Anionic fecal metabolites of mice colonized with healthy human gut microbiota (control antibody)

Germ-free C57BL/6 mice, many of them Rag1-deficient according to the sample names, carried microbiota from healthy human donors for two weeks. They then received two doses of a control antibody before feces were collected. Capillary electrophoresis–mass spectrometry in negative ion mode measured organic acids, sugar phosphates, nucleotides and bile acids in the freeze-dried stool.

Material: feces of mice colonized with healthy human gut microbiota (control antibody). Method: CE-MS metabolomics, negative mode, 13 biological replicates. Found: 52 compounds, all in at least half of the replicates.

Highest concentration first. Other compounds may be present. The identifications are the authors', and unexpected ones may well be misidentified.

name	found in
Propionic acid	13/13
Butyric acid	13/13
Lactic acid	13/13
Succinic acid	13/13
3-(4-Hydroxyphenyl)propionic acid	10/13
NAD+	13/13
Malonic acid	10/13
Glycolic acid	12/13
Cholic acid	13/13
Taurocholic acid	13/13
Glutaric acid	13/13
Citric acid	13/13
2-Hydroxyglutaric acid	13/13
N-Acetylglutamic acid	13/13
Isovaleric acid	13/13
Valeric acid	13/13
Nicotinic acid	13/13
Malic acid	13/13
N-Acetylaspartic acid	13/13
Glucose 6-phosphate	13/13
Azelaic acid	13/13
AMP	13/13
5-Oxoproline	13/13
Isethionic acid	11/13
Cysteic acid	13/13
Uric acid	13/13
Sedoheptulose 7-phosphate	13/13
UMP	13/13
N-Acetylglucosamine 6-phosphate	13/13
N-Acetylglucosamine 1-phosphate	13/13
Acetyl-CoA	13/13
3-Phosphoglyceric acid	13/13
Ribulose 5-phosphate	10/13
Gentisic acid	13/13
Fructose 6-phosphate	13/13
Glucose 1-phosphate	13/13
Citramalic acid	12/13
Pimelic acid	13/13
NADP+	13/13
dTMP	13/13
UDP	13/13
Dodecanedioic acid	13/13
ADP-ribose	10/13
O-Phosphoserine	12/13
CMP	13/13
Proline betaine	13/13
Sebacic acid	13/13
4-Acetylbutyric acid	9/13
Citraconic acid	13/13
Argininosuccinic acid	7/13
2-Isopropylmalic acid	10/13
cis-Aconitic acid	8/13

Microbial fermentation products dominate, with propionate well ahead of butyrate, lactate and succinate. Primary bile acids, both free cholate and taurine-conjugated taurocholate, are also readily measured.